Schizosaccharomyces pombe SPBC4.03c, Uncharacterized protein C4.03c

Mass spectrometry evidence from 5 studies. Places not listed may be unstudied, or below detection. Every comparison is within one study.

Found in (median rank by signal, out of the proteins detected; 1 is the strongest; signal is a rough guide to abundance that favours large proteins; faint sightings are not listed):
* cultured cells [no. 680 of 1800 (4 studies, 560 to 930)]

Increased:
* thiamine (5 h, slp1 repression) vs 0 h [fission yeast p41-nmt1:slp1 cells grown in EMM]: 1.5x (n=4)
* thiamine (6 h, slp1 repression) vs 0 h [fission yeast p41-nmt1:slp1 cells grown in EMM]: 1.7x (n=4)
* phosphate starvation for 12 h vs phosphate-replete medium [culture medium of Schizosaccharomyces pombe cells grown in defined synthetic medium for 12 h]: 2x (n=3)